Title: BAZ2A (Bromodomain adjacent to zinc finger domain 2A) in Chlorocebus sabaeus

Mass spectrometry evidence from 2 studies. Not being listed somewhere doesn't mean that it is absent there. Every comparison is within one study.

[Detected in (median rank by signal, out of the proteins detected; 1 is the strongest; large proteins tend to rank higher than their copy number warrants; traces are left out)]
• Vero E6 cells: #1700 of 4000 (1 study)
• COS-7 cells: #2900 of 7900 (1 study)
• Vero E6 cells (Chlorocebus sabaeus with Severe acute respiratory syndrome coronavirus 2): #2600 of 4300 (1 study)